# Sus scrofa PTX3 – pentraxin 3

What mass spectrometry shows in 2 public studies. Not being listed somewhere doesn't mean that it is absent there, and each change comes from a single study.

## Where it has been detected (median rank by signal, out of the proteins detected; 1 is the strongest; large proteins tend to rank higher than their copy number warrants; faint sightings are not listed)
- longissimus dorsi muscle [rank 2300 of 5100 (1 study)]

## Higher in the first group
- abdominal sepsis with early APRV vs sham laparotomy, in blood plasma of female Yorkshire pigs depleted of abundant proteins, 36 h into the experiment: 3.6× (n=4)

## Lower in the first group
- 6 months vs 0 months old, large-body Lijiang pigs, in longissimus dorsi muscle of large-body Lijiang pigs: quantified only in large 0 mo (n=3)